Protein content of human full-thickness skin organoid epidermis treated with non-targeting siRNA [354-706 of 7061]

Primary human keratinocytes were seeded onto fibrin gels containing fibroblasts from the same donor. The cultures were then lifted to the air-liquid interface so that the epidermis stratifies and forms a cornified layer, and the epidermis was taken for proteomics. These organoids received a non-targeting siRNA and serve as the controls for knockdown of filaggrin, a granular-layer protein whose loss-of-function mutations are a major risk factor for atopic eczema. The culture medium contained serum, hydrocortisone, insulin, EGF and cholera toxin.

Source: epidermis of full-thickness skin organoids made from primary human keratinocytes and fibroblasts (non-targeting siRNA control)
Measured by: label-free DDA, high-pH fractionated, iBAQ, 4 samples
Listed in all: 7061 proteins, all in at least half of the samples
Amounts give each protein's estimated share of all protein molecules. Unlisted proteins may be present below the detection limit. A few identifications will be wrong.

354. ERO1A (ERO1-like protein alpha); 0.032%
355. MT-CO2 (Cytochrome c oxidase subunit 2); 0.032%
356. PPP2R1A (Serine/threonine-protein phosphatase 2A 65 kDa regulatory subunit A alpha isoform); 0.032%
357. SBSN (Suprabasin); 0.032%
358. DLD (Dihydrolipoyl dehydrogenase, mitochondrial); 0.031%
359. PPM1L (Protein phosphatase 1L); 0.031%
360. CLTB (Clathrin light chain B); 0.031%
361. ACTN1 (Alpha-actinin-1); 0.031%
362. TCP1 (T-complex protein 1 subunit alpha); 0.031%
363. ATP1B3 (Sodium/potassium-transporting ATPase subunit beta-3); 0.031%
364. RPN1 (Dolichyl-diphosphooligosaccharide--protein glycosyltransferase subunit 1); 0.031%
365. CTNNA1 (Catenin alpha-1); 0.031%
366. BOLA2 (BolA-like protein 2); 0.031%
367. BTF3 (Transcription factor BTF3); 0.031%
368. UGP2 (UTP--glucose-1-phosphate uridylyltransferase); 0.031%
369. GOLT1B (Vesicle transport protein GOT1B); 0.03%
370. ANXA11 (Annexin A11); 0.03%
371. TBCA (Tubulin-specific chaperone A); 0.03%
372. PSMD7 (26S proteasome non-ATPase regulatory subunit 7); 0.03%
373. EIF1 (Eukaryotic translation initiation factor 1); 0.03%
374. AKR1A1 (Aldo-keto reductase family 1 member A1); 0.029%
375. RPL28 (Large ribosomal subunit protein eL28); 0.029%
376. COX6C (Cytochrome c oxidase subunit 6C); 0.029%
377. DDT/DDTL (D-dopachrome decarboxylase); 0.029%
378. GLUL (Glutamine synthetase); 0.029%
379. HSPA4 (Heat shock 70 kDa protein 4); 0.029%
380. CKAP4 (Cytoskeleton-associated protein 4); 0.029%
381. PSMA1 (Proteasome subunit alpha type-1); 0.029%
382. SOD1 (Superoxide dismutase [Cu-Zn]); 0.029%
383. CAPN1 (Calpain-1 catalytic subunit); 0.029%
384. ATP1A1 (Sodium/potassium-transporting ATPase subunit alpha-1); 0.029%
385. CAST (Calpastatin); 0.029%
386. HSP90B1 (Endoplasmin); 0.029%
387. PSMC6 (26S proteasome regulatory subunit 10B); 0.029%
388. LTA4H (Leukotriene A-4 hydrolase); 0.028%
389. ALDH1A3 (Retinaldehyde dehydrogenase 3); 0.028%
390. KLK6 (Kallikrein-6); 0.028%
391. NCL (Nucleolin); 0.028%
392. CCT6A (T-complex protein 1 subunit zeta); 0.028%
393. PSCA (Prostate stem cell antigen); 0.028%
394. HNRNPH1 (Heterogeneous nuclear ribonucleoprotein H); 0.028%
395. CSTB (Cystatin-B); 0.028%
396. PHGDH (D-3-phosphoglycerate dehydrogenase); 0.028%
397. SEPTIN7 (Septin-7); 0.027%
398. LYPLA1 (Acyl-protein thioesterase 1); 0.027%
399. ABRACL (Costars family protein ABRACL); 0.027%
400. PRDX3 (Thioredoxin-dependent peroxide reductase, mitochondrial); 0.027%
401. RPL29 (Large ribosomal subunit protein eL29); 0.027%
402. GOT2 (Aspartate aminotransferase, mitochondrial); 0.027%
403. TMEM33 (Transmembrane protein 33); 0.027%
404. PDCD6IP (Programmed cell death 6-interacting protein); 0.027%
405. CYB5A (Cytochrome b5); 0.027%
406. CARD18 (Caspase recruitment domain-containing protein 18); 0.027%
407. CCT7 (T-complex protein 1 subunit eta); 0.027%
408. ATOX1 (Copper transport protein ATOX1); 0.027%
409. H1-5 (Histone H1.5); 0.027%
410. MAL2 (Protein MAL2); 0.027%
411. PLEC (Plectin); 0.027%
412. H2AC6 (Histone H2A type 1-C); 0.026%
413. GSTK1 (Glutathione S-transferase kappa 1); 0.026%
414. PFKP (ATP-dependent 6-phosphofructokinase, platelet type); 0.026%
415. TMEM167A (Protein kish-A); 0.026%
416. ALDOC (Fructose-bisphosphate aldolase C); 0.026%
417. PYGL (Glycogen phosphorylase, liver form); 0.026%
418. GSTO1 (Glutathione S-transferase omega-1); 0.026%
419. RAB14 (Ras-related protein Rab-14); 0.026%
420. PSMD3 (26S proteasome non-ATPase regulatory subunit 3); 0.026%
421. RPL15 (Large ribosomal subunit protein eL15); 0.025%
422. ARPC1A (Actin-related protein 2/3 complex subunit 1A); 0.025%
423. ERP44 (Endoplasmic reticulum resident protein 44); 0.025%
424. TECR (Very-long-chain enoyl-CoA reductase); 0.025%
425. CYB5R3 (NADH-cytochrome b5 reductase 3); 0.025%
426. UBE2V1 (Ubiquitin-conjugating enzyme E2 variant 1); 0.025%
427. LGALSL (Galectin-related protein); 0.025%
428. ERP29 (Endoplasmic reticulum resident protein 29); 0.025%
429. RARS1 (Arginine--tRNA ligase, cytoplasmic); 0.025%
430. DSC2 (Desmocollin-2); 0.025%
431. IDH2 (Isocitrate dehydrogenase [NADP], mitochondrial); 0.025%
432. LRRC59 (Leucine-rich repeat-containing protein 59); 0.024%
433. SRSF3 (Serine/arginine-rich splicing factor 3); 0.024%
434. RAB5C (Ras-related protein Rab-5C); 0.024%
435. PKP3 (Plakophilin-3); 0.024%
436. PSMB2 (Proteasome subunit beta type-2); 0.024%
437. PTMA (Prothymosin alpha); 0.024%
438. GNAI2 (Guanine nucleotide-binding protein G(i) subunit alpha-2); 0.024%
439. NAPA (Alpha-soluble NSF attachment protein); 0.024%
440. DSC3 (Desmocollin-3); 0.024%
441. SH3BGRL (Adapter SH3BGRL); 0.024%
442. SCEL (Sciellin); 0.023%
443. PPP1CA (Serine/threonine-protein phosphatase PP1-alpha catalytic subunit); 0.023%
444. SYNCRIP (Heterogeneous nuclear ribonucleoprotein Q); 0.023%
445. HNRNPM (Heterogeneous nuclear ribonucleoprotein M); 0.023%
446. OTUB1 (Ubiquitin thioesterase OTUB1); 0.023%
447. CRYAB (Alpha-crystallin B chain); 0.023%
448. CAPNS2 (Calpain small subunit 2); 0.023%
449. RAB6A (Ras-related protein Rab-6A); 0.023%
450. GNB1 (Guanine nucleotide-binding protein G(I)/G(S)/G(T) subunit beta-1); 0.023%
451. ATP6V1A (V-type proton ATPase catalytic subunit A); 0.023%
452. RPL18A (Large ribosomal subunit protein eL20); 0.023%
453. HSD17B4 (Peroxisomal multifunctional enzyme type 2); 0.023%
454. GOT1 (Aspartate aminotransferase, cytoplasmic); 0.023%
455. ARL6IP5 (PRA1 family protein 3); 0.023%
456. TWF1 (Twinfilin-1); 0.022%
457. HOPX (Homeodomain-only protein); 0.022%
458. DHRS1 (Dehydrogenase/reductase SDR family member 1); 0.022%
459. CSNK1A1 (Casein kinase I isoform alpha); 0.022%
460. ATP6V1B2 (V-type proton ATPase subunit B, brain isoform); 0.022%
461. TUFM (Elongation factor Tu, mitochondrial); 0.022%
462. PTGES3 (Prostaglandin E synthase 3); 0.022%
463. ATPAF1 (ATP synthase mitochondrial F1 complex assembly factor 1); 0.022%
464. CNN2 (Calponin-2); 0.022%
465. ASS1 (Argininosuccinate synthase); 0.022%
466. KLK7 (Kallikrein-7); 0.022%
467. TGM1 (Protein-glutamine gamma-glutamyltransferase K); 0.021%
468. ACTR1A (Alpha-centractin); 0.021%
469. ETFA (Electron transfer flavoprotein subunit alpha, mitochondrial); 0.021%
470. NIBAN2 (Protein Niban 2); 0.021%
471. DNAJB1 (DnaJ homolog subfamily B member 1); 0.021%
472. PSMC1 (26S proteasome regulatory subunit 4); 0.021%
473. CTTN (Src substrate cortactin); 0.021%
474. RAB1B (Ras-related protein Rab-1B); 0.021%
475. KRT7 (Keratin, type II cytoskeletal 7); 0.021%
476. MVP (Major vault protein); 0.021%
477. ANKRD22 (Ankyrin repeat domain-containing protein 22); 0.021%
478. ANXA7 (Annexin A7); 0.021%
479. HSPA9 (Stress-70 protein, mitochondrial); 0.021%
480. PSMC5 (26S proteasome regulatory subunit 8); 0.021%
481. G3BP1 (Ras GTPase-activating protein-binding protein 1); 0.021%
482. PGM2 (Phosphopentomutase); 0.02%
483. HK1 (Hexokinase-1); 0.02%
484. LY6D (Lymphocyte antigen 6D); 0.02%
485. SLC25A6 (ADP/ATP translocase 3); 0.02%
486. ATP5MG (ATP synthase F(0) complex subunit g, mitochondrial); 0.02%
487. SAR1A (Small COPII coat GTPase SAR1A); 0.02%
488. TMED10 (Transmembrane emp24 domain-containing protein 10); 0.02%
489. NAGK (N-acetyl-D-glucosamine kinase); 0.02%
490. KRT9 (Keratin, type I cytoskeletal 9); 0.02%
491. ATP6V1G1 (V-type proton ATPase subunit G 1); 0.02%
492. S100A4 (Protein S100-A4); 0.02%
493. CTNND1 (Catenin delta-1); 0.02%
494. PSME1 (Proteasome activator complex subunit 1); 0.02%
495. AK2 (Adenylate kinase 2, mitochondrial); 0.02%
496. MTAP (S-methyl-5'-thioadenosine phosphorylase); 0.02%
497. SQOR (Sulfide:quinone oxidoreductase, mitochondrial); 0.02%
498. ACSL1 (Long-chain-fatty-acid--CoA ligase 1); 0.02%
499. RSU1 (Ras suppressor protein 1); 0.02%
500. SSBP1 (Single-stranded DNA-binding protein, mitochondrial); 0.019%
501. EIF2S1 (Eukaryotic translation initiation factor 2 subunit 1); 0.019%
502. SARS1 (Serine--tRNA ligase, cytoplasmic); 0.019%
503. HPGD (15-hydroxyprostaglandin dehydrogenase [NAD(+)]); 0.019%
504. EIF6 (Eukaryotic translation initiation factor 6); 0.019%
505. ANP32B (Acidic leucine-rich nuclear phosphoprotein 32 family member B); 0.019%
506. PDLIM1 (PDZ and LIM domain protein 1); 0.019%
507. HNRNPL (Heterogeneous nuclear ribonucleoprotein L); 0.019%
508. PSMA4 (Proteasome subunit alpha type-4); 0.019%
509. CORO1C (Coronin-1C); 0.019%
510. SEPTIN2 (Septin-2); 0.019%
511. GFUS (GDP-L-fucose synthase); 0.019%
512. ATP6V1E1 (V-type proton ATPase subunit E 1); 0.019%
513. CDA (Cytidine deaminase); 0.019%
514. SUMO2/SUMO4/SUMO3 (Small ubiquitin-related modifier 2); 0.019%
515. CNDP2 (Cytosolic non-specific dipeptidase); 0.019%
516. SHMT2 (Serine hydroxymethyltransferase, mitochondrial); 0.019%
517. PFDN4 (Prefoldin subunit 4); 0.018%
518. VAMP3 (Vesicle-associated membrane protein 3); 0.018%
519. COX5B (Cytochrome c oxidase subunit 5B, mitochondrial); 0.018%
520. SLC3A2 (Amino acid transporter heavy chain SLC3A2); 0.018%
521. GLRX (Glutaredoxin-1); 0.018%
522. PCMT1 (Protein-L-isoaspartate(D-aspartate) O-methyltransferase); 0.018%
523. SPINK5 (Serine protease inhibitor Kazal-type 5); 0.018%
524. RHCG (Ammonium transporter Rh type C); 0.018%
525. RAB2A (Ras-related protein Rab-2A); 0.018%
526. SNRPD2 (Small nuclear ribonucleoprotein Sm D2); 0.018%
527. ATP5ME (ATP synthase F(0) complex subunit e, mitochondrial); 0.018%
528. KPNB1 (Importin subunit beta-1); 0.018%
529. ALDH2 (Aldehyde dehydrogenase, mitochondrial); 0.018%
530. HSD17B12 (Very-long-chain 3-oxoacyl-CoA reductase); 0.018%
531. LAD1 (Ladinin-1); 0.018%
532. MAB21L4 (Protein mab-21-like 4); 0.018%
533. SLURP2/LYNX1 (Secreted Ly-6/uPAR domain-containing protein 2); 0.018%
534. ACOT7 (Cytosolic acyl coenzyme A thioester hydrolase); 0.018%
535. HNRNPU (Heterogeneous nuclear ribonucleoprotein U); 0.018%
536. XRCC6 (X-ray repair cross-complementing protein 6); 0.018%
537. ESD (S-formylglutathione hydrolase); 0.018%
538. RUVBL1 (RuvB-like 1); 0.018%
539. SNRPG/SNRPGP15 (Small nuclear ribonucleoprotein G); 0.018%
540. NARS1 (Asparagine--tRNA ligase, cytoplasmic); 0.018%
541. SULT2B1 (Sulfotransferase 2B1); 0.018%
542. FDPS (Farnesyl pyrophosphate synthase); 0.018%
543. SERPINB6 (Serpin B6); 0.018%
544. MTCH2 (Mitochondrial carrier homolog 2); 0.018%
545. UQCRC1 (Cytochrome b-c1 complex subunit 1, mitochondrial); 0.017%
546. RPL36AL (Ribosomal protein eL42-like); 0.017%
547. FLNA (Filamin-A); 0.017%
548. PSMC4 (26S proteasome regulatory subunit 6B); 0.017%
549. RPE (Ribulose-phosphate 3-epimerase); 0.017%
550. SNRPD3 (Small nuclear ribonucleoprotein Sm D3); 0.017%
551. LAP3 (Cytosol aminopeptidase); 0.017%
552. ATP5PF (ATP synthase peripheral stalk subunit F6, mitochondrial); 0.017%
553. GIPC1 (PDZ domain-containing protein GIPC1); 0.017%
554. UQCRFS1/UQCRFS1P1 (Cytochrome b-c1 complex subunit Rieske, mitochondrial); 0.017%
555. EIF3F (Eukaryotic translation initiation factor 3 subunit F); 0.017%
556. ETFB (Electron transfer flavoprotein subunit beta); 0.017%
557. ATP5F1C (ATP synthase F(1) complex subunit gamma, mitochondrial); 0.017%
558. ATP5PD (ATP synthase peripheral stalk subunit d, mitochondrial); 0.017%
559. RAD23B (UV excision repair protein RAD23 homolog B); 0.017%
560. GANAB (Neutral alpha-glucosidase AB); 0.017%
561. AK1 (Adenylate kinase isoenzyme 1); 0.016%
562. ADIRF (Adipogenesis regulatory factor); 0.016%
563. ASPRV1 (Retroviral-like aspartic protease 1); 0.016%
564. ARCN1 (Coatomer subunit delta); 0.016%
565. HSP90AB2P (Putative heat shock protein HSP 90-beta 2); 0.016%
566. RPS29 (Small ribosomal subunit protein uS14); 0.016%
567. PLCD1 (1-phosphatidylinositol 4,5-bisphosphate phosphodiesterase delta-1); 0.016%
568. PSME2 (Proteasome activator complex subunit 2); 0.016%
569. SERPINH1 (Serpin H1); 0.016%
570. KLK10 (Kallikrein-10); 0.016%
571. STIP1 (Stress-induced-phosphoprotein 1); 0.016%
572. ALDH9A1 (4-trimethylaminobutyraldehyde dehydrogenase); 0.016%
573. ARF6 (ADP-ribosylation factor 6); 0.016%
574. RANBP1 (Ran-specific GTPase-activating protein); 0.016%
575. ACLY (ATP-citrate synthase); 0.016%
576. ECH1 (Delta(3,5)-Delta(2,4)-dienoyl-CoA isomerase, mitochondrial); 0.016%
577. erh (Enhancer of rudimentary homolog); 0.016%
578. TSN (Translin); 0.016%
579. XRCC5 (X-ray repair cross-complementing protein 5); 0.016%
580. GLOD4 (Glyoxalase domain-containing protein 4); 0.016%
581. HNRNPAB (Heterogeneous nuclear ribonucleoprotein A/B); 0.016%
582. VPS4B (Vacuolar protein sorting-associated protein 4B); 0.016%
583. PSMC3 (26S proteasome regulatory subunit 6A); 0.016%
584. PABPC1/PABPC3 (Polyadenylate-binding protein 1); 0.016%
585. EIF2S3/EIF2S3B (Eukaryotic translation initiation factor 2 subunit 3); 0.016%
586. DCTN2 (Dynactin subunit 2); 0.016%
587. DDX3X/DDX3Y (ATP-dependent RNA helicase DDX3X); 0.016%
588. PSMD6 (26S proteasome non-ATPase regulatory subunit 6); 0.016%
589. FBL (rRNA 2'-O-methyltransferase fibrillarin); 0.015%
590. BLVRB (Flavin reductase (NADPH)); 0.015%
591. COX4I1 (Cytochrome c oxidase subunit 4 isoform 1, mitochondrial); 0.015%
592. SEC22B (Vesicle-trafficking protein SEC22b); 0.015%
593. CUTA (Protein CutA); 0.015%
594. COX5A (Cytochrome c oxidase subunit 5A, mitochondrial); 0.015%
595. CORO1B (Coronin-1B); 0.015%
596. ATP2A2 (Sarcoplasmic/endoplasmic reticulum calcium ATPase 2); 0.015%
597. BCAP31 (B-cell receptor-associated protein 31); 0.015%
598. SFPQ (Splicing factor, proline- and glutamine-rich); 0.015%
599. GLTP (Glycolipid transfer protein); 0.015%
600. NAP1L1 (Nucleosome assembly protein 1-like 1); 0.015%
601. GRHPR (Glyoxylate reductase/hydroxypyruvate reductase); 0.015%
602. LDHB (L-lactate dehydrogenase B chain); 0.015%
603. CARHSP1 (Calcium-regulated heat-stable protein 1); 0.015%
604. UQCRH (Cytochrome b-c1 complex subunit 6, mitochondrial); 0.015%
605. LYPLA2 (Acyl-protein thioesterase 2); 0.015%
606. NDRG2 (Protein NDRG2); 0.015%
607. HADH (Hydroxyacyl-coenzyme A dehydrogenase, mitochondrial); 0.015%
608. ZNF185 (Zinc finger protein 185); 0.015%
609. PSMA3 (Proteasome subunit alpha type-3); 0.015%
610. ELOVL1 (Very long chain fatty acid elongase 1); 0.015%
611. CYB5R2 (NADH-cytochrome b5 reductase 2); 0.014%
612. GLUD1/GLUD2 (Glutamate dehydrogenase 1, mitochondrial); 0.014%
613. IMPDH2 (Inosine-5'-monophosphate dehydrogenase 2); 0.014%
614. EPPK1 (Epiplakin); 0.014%
615. DNM2 (Dynamin-2); 0.014%
616. HNRNPF (Heterogeneous nuclear ribonucleoprotein F); 0.014%
617. SCP2 (Sterol carrier protein 2); 0.014%
618. Psmc2 (26S proteasome regulatory subunit 7); 0.014%
619. MEMO1 (Protein MEMO1); 0.014%
620. OCIAD2 (OCIA domain-containing protein 2); 0.014%
621. TMOD3 (Tropomodulin-3); 0.014%
622. CYC1 (Cytochrome c1, heme protein, mitochondrial); 0.014%
623. ATP5F1D (ATP synthase F(1) complex subunit delta, mitochondrial); 0.014%
624. RPN2 (Dolichyl-diphosphooligosaccharide--protein glycosyltransferase subunit 2); 0.014%
625. TXNL1 (Thioredoxin-like protein 1); 0.014%
626. SET/SETSIP (Protein SET); 0.014%
627. DECR1 (2,4-dienoyl-CoA reductase [(3E)-enoyl-CoA-producing], mitochondrial); 0.014%
628. EIF4H (Eukaryotic translation initiation factor 4H); 0.014%
629. NT5C2 (Cytosolic purine 5'-nucleotidase); 0.014%
630. IDH3A (Isocitrate dehydrogenase [NAD] subunit alpha, mitochondrial); 0.014%
631. ATIC (Bifunctional purine biosynthesis protein ATIC); 0.014%
632. VAMP8 (Vesicle-associated membrane protein 8); 0.014%
633. SEC14L2 (SEC14-like protein 2); 0.014%
634. MX1 (Interferon-induced GTP-binding protein Mx1); 0.014%
635. PSMB4 (Proteasome subunit beta type-4); 0.014%
636. SNRPE (Small nuclear ribonucleoprotein E); 0.014%
637. PSMB5 (Proteasome subunit beta type-5); 0.013%
638. LSM2 (U6 snRNA-associated Sm-like protein LSm2); 0.013%
639. FH (Fumarate hydratase, mitochondrial); 0.013%
640. DYNC1H1 (Cytoplasmic dynein 1 heavy chain 1); 0.013%
641. PSMD4 (26S proteasome non-ATPase regulatory subunit 4); 0.013%
642. DBNL (Drebrin-like protein); 0.013%
643. PPP2CB (Serine/threonine-protein phosphatase 2A catalytic subunit beta isoform); 0.013%
644. PDCD5 (Programmed cell death protein 5); 0.013%
645. SLPI (Antileukoproteinase); 0.013%
646. TXNDC5 (Thioredoxin domain-containing protein 5); 0.013%
647. CPNE3 (Copine-3); 0.013%
648. GARS1 (Glycine--tRNA ligase); 0.013%
649. LSM3 (U6 snRNA-associated Sm-like protein LSm3); 0.013%
650. HDGF (Hepatoma-derived growth factor); 0.013%
651. DHRS7 (Dehydrogenase/reductase SDR family member 7); 0.013%
652. PSMD2 (26S proteasome non-ATPase regulatory subunit 2); 0.013%
653. PPP1CB (Serine/threonine-protein phosphatase PP1-beta catalytic subunit); 0.013%
654. STAT3 (Signal transducer and activator of transcription 3); 0.013%
655. ALDH3A2 (Aldehyde dehydrogenase family 3 member A2); 0.013%
656. HSPA4L (Heat shock 70 kDa protein 4L); 0.013%
657. LGALS1 (Galectin-1); 0.013%
658. AK4 (Adenylate kinase 4, mitochondrial); 0.013%
659. TPD52L2 (Tumor protein D54); 0.013%
660. MAP4 (Microtubule-associated protein 4); 0.013%
661. VPS29 (Vacuolar protein sorting-associated protein 29); 0.013%
662. ACAA1 (3-ketoacyl-CoA thiolase, peroxisomal); 0.013%
663. ATP5MK (ATP synthase F(0) complex subunit k, mitochondrial); 0.013%
664. SPRR2D (Small proline-rich protein 2D); 0.013%
665. YWHAB (14-3-3 protein beta/alpha); 0.013%
666. TSTD1 (Thiosulfate:glutathione sulfurtransferase); 0.013%
667. MYO1C (Unconventional myosin-Ic); 0.013%
668. TMED9 (Transmembrane emp24 domain-containing protein 9); 0.013%
669. SLC25A11 (Mitochondrial 2-oxoglutarate/malate carrier protein); 0.013%
670. SRM (Spermidine synthase); 0.013%
671. ILF2 (Interleukin enhancer-binding factor 2); 0.013%
672. SSB (Lupus La protein); 0.013%
673. ANP32A (Acidic leucine-rich nuclear phosphoprotein 32 family member A); 0.013%
674. SLC25A1 (Tricarboxylate transport protein, mitochondrial); 0.012%
675. Tubb3 (Tubulin beta-3 chain); 0.012%
676. PPFIBP2 (Liprin-beta-2); 0.012%
677. PSAT1 (Phosphoserine aminotransferase); 0.012%
678. TMEM256 (Transmembrane protein 256); 0.012%
679. ELOC (Elongin-C); 0.012%
680. SLC25A3 (Solute carrier family 25 member 3); 0.012%
681. CAPN2 (Calpain-2 catalytic subunit); 0.012%
682. TAX1BP3 (Tax1-binding protein 3); 0.012%
683. ARHGAP1 (Rho GTPase-activating protein 1); 0.012%
684. ARL1 (ADP-ribosylation factor-like protein 1); 0.012%
685. EFHD2 (EF-hand domain-containing protein D2); 0.012%
686. MT-ATP6 (ATP synthase F(0) complex subunit a); 0.012%
687. ACOX1 (Peroxisomal acyl-coenzyme A oxidase 1); 0.012%
688. BANF1 (Barrier-to-autointegration factor); 0.012%
689. WARS1 (Tryptophan--tRNA ligase, cytoplasmic); 0.012%
690. MGST2 (Microsomal glutathione S-transferase 2); 0.012%
691. PSAP (Prosaposin); 0.012%
692. SRSF1 (Serine/arginine-rich splicing factor 1); 0.012%
693. USP5 (Ubiquitin carboxyl-terminal hydrolase 5); 0.012%
694. DAZAP1 (DAZ-associated protein 1); 0.012%
695. CDH1 (Cadherin-1); 0.012%
696. SPTAN1 (Spectrin alpha chain, non-erythrocytic 1); 0.012%
697. PFKL (ATP-dependent 6-phosphofructokinase, liver type); 0.012%
698. MAPK1 (Mitogen-activated protein kinase 1); 0.012%
699. POR (NADPH--cytochrome P450 reductase); 0.012%
700. PDCD4 (Programmed cell death protein 4); 0.012%
701. TUBA1A (Tubulin alpha-1A chain); 0.012%
702. UQCRB (Cytochrome b-c1 complex subunit 7); 0.012%
703. CAND1 (Cullin-associated NEDD8-dissociated protein 1); 0.012%
704. DDX1 (ATP-dependent RNA helicase DDX1); 0.012%
705. RBM3 (RNA-binding protein 3); 0.012%
706. ACADVL (Very long-chain specific acyl-CoA dehydrogenase, mitochondrial); 0.012%